VITISV_020300 (UDP-glucose 6-dehydrogenase) in Vitis vinifera

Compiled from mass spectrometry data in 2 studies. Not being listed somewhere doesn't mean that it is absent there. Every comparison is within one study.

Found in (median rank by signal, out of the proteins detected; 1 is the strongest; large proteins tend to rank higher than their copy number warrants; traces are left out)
leaf petiole (Vitis vinifera with Grapevine red blotch virus) — #640 of 4000 (1 study)
berry skin (Vitis vinifera with Vitis berlandieri with Vitis riparia) — #410 of 1000 (1 study)
berry skin — #420 of 1000 (1 study)
young leaf (Vitis vinifera with Grapevine red blotch virus) — #770 of 2400 (1 study)
young leaf — #920 of 2400 (1 study)
leaf petiole — #1200 of 3900 (1 study)
leaf (Vitis vinifera with Grapevine red blotch virus) — #1500 of 3000 (1 study)
leaf — #1700 of 2900 (1 study)

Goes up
Grapevine red blotch virus infection vs non-infected, in leaf petioles of field-grown Gamay grapevines: 2.7x (n=3)